RHOA (Ras homolog family member A) in Macaca mulatta

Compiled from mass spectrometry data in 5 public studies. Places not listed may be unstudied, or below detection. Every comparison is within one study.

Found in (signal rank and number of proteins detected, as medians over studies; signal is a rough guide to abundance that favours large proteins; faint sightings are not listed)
* pituitary gland	rank 260 of 7200 (1 study)
* hippocampus	rank 260 of 5800 (1 study)
* thyroid gland	rank 240 of 5000 (1 study)
* superior temporal gyrus	rank 280 of 6000 (1 study)
* hypothalamus	rank 280 of 6100 (1 study)
* stomach	rank 300 of 6600 (1 study)
* frontal pole	rank 310 of 6000 (1 study)
* lung	rank 320 of 6200 (1 study)
* supramarginal gyrus	rank 340 of 6200 (1 study)
* thymus	rank 410 of 6800 (1 study)
* kidney	rank 390 of 5900 (1 study)
* duodenum	rank 390 of 5900 (1 study)
* pancreas	rank 420 of 5300 (1 study)
* fallopian tube	rank 460 of 6400 (1 study)
* cecum	rank 480 of 6500 (1 study)
* adrenal gland	rank 510 of 7100 (1 study)
* uterus	rank 420 of 4800 (1 study)
* carotid artery	rank 460 of 4500 (1 study)
* femoral vein	rank 450 of 3300 (1 study)
* liver	rank 600 of 4900 (1 study)
* dorsolateral prefrontal cortex	rank 280 of 1100 (1 study)
* ovary	rank 600 of 4400 (1 study)
* primary visual cortex	rank 350 of 1200 (1 study)
* ileocecum	rank 740 of 5300 (1 study)
* entorhinal cortex	rank 400 of 1300 (1 study)
* spleen	rank 1000 of 6400 (1 study)
* skin of back	rank 1100 of 5300 (1 study)
* femoral artery	rank 880 of 3500 (1 study)
* facial skin	rank 910 of 3400 (1 study)
* aortic arch	rank 1200 of 4800 (1 study)
* skeletal muscle	rank 850 of 2000 (1 study)
* seminal plasma	rank 800 of 1600 (1 study)
* heart	rank 1200 of 3300 (1 study)

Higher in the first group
* lens nucleus of female rhesus macaques | water-insoluble vs water-soluble fraction, young | 5.5x (n=4)
* lens nucleus of female rhesus macaques | water-insoluble vs water-soluble fraction, old | 4.7x (n=4)

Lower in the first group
* albumin-depleted amniotic fluid from pregnant rhesus macaques | gestation day 135 vs day 85 | 1.5x (n=7)